**BP3320 – Cysteine dioxygenase, Bordetella pertussis [Q7VU20]**

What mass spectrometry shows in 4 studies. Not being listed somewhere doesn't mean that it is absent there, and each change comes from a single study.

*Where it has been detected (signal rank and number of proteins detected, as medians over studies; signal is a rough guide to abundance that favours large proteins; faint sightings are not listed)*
- cultured cells — rank 570 of 1500 (4 studies, 260 to 960)

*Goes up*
- hfq deletion vs wild type, both in iron-replete medium — Bordetella pertussis Tohama I cultured in Steiner-Scholte medium — 3.2-fold (n=4)
- hfq deletion vs wild type, both in iron-depleted medium — Bordetella pertussis Tohama I cultured in Steiner-Scholte medium — quantified only in hfq mutant iron-depleted (n=4)

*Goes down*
- iron-depleted vs iron-replete medium, wild type — Bordetella pertussis Tohama I cultured in Steiner-Scholte medium — quantified only in WT iron-replete (n=4)
- iron-depleted vs iron-replete medium, hfq mutant — Bordetella pertussis Tohama I cultured in Steiner-Scholte medium — 5-fold (n=4)